Small molecules identified in Sriracha hot pepper sauce by LC-MS/MS

Sriracha is a sauce made from fermented chili peppers, garlic, vinegar, sugar and salt. An ethanol extract was analysed by reversed-phase LC-MS/MS in positive ion mode, with compounds named by matching fragment spectra to libraries.

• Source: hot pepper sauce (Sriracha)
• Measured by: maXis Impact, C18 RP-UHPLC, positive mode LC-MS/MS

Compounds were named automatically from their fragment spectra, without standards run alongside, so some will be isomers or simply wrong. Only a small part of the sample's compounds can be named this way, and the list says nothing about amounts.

1-beta-D-Glucopyranosyl-tryptophan; Feruloylagmatine; Feruloylputrescine; Feruloyltyramine; Glutamyl-S-allylcysteine; Phenylalanine; Riboflavin; Tetrahydroharman-3-carboxylic acid; Tryptophan; Tyrosine.

Several hydroxycinnamic acid amides (feruloyltyramine, feruloylputrescine, feruloylagmatine) were matched; such amides are common in Capsicum fruit. Glutamyl-S-allylcysteine is a characteristic sulfur compound of garlic, consistent with garlic in the recipe.